**Oryza sativa Os06g0308000 (peptidylprolyl isomerase) [Q5Z4M6]**

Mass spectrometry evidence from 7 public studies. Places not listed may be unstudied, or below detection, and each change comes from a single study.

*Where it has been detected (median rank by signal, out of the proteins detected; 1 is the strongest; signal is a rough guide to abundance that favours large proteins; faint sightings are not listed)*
- leaf: no. 730 of 7500 (5 studies, 150 to 1900)
- seedling: no. 640 of 4200 (1 study)
- shoot: no. 1100 of 4300 (1 study)
- shoot (Oryza sativa with Rhizoctonia solani): no. 1100 of 4300 (1 study)
- seed: no. 2100 of 6000 (1 study)